== BP2271, Regulatory lipoprotein in Bordetella pertussis [Q7VWI0] ==

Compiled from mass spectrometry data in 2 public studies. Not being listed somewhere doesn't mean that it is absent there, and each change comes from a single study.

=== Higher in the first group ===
- hfq deletion vs wild type, both in iron-replete medium — Bordetella pertussis Tohama I cultured in Steiner-Scholte medium — quantified only in hfq mutant iron-replete (n=4)
- hfq deletion vs wild type, both in iron-depleted medium — Bordetella pertussis Tohama I cultured in Steiner-Scholte medium — quantified only in hfq mutant iron-depleted (n=4)
- JN1 rplN 5'-UTR mutant vs wild type — Bordetella pertussis Tohama I bacterial cells grown in Stainer-Scholte medium — 2.6× (n=3)
- JN1 rplN 5'-UTR mutant vs wild type — TCA-precipitated culture supernatant of Bordetella pertussis Tohama I grown in Stainer-Scholte medium — 3.9× (n=3)

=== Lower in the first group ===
- iron-depleted vs iron-replete medium, hfq mutant — Bordetella pertussis Tohama I cultured in Steiner-Scholte medium — 2.8× (n=4)